**OsJ_23097, Uncharacterized protein in Oryza sativa**

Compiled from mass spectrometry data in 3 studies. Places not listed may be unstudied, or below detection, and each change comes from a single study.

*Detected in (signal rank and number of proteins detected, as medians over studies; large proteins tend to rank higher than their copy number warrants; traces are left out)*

- seed  #2100 of 6000 (1 study)
- leaf  #3200 of 7700 (2 studies, 2900 to 3500)

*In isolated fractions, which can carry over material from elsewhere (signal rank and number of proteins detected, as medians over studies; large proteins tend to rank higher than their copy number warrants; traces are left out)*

- leaf, plasma membrane  #65 of 2000 (1 study)
- etiolated seedling, plasma membrane  #73 of 1500 (1 study)
- leaf sheath, plasma membrane  #130 of 1900 (1 study)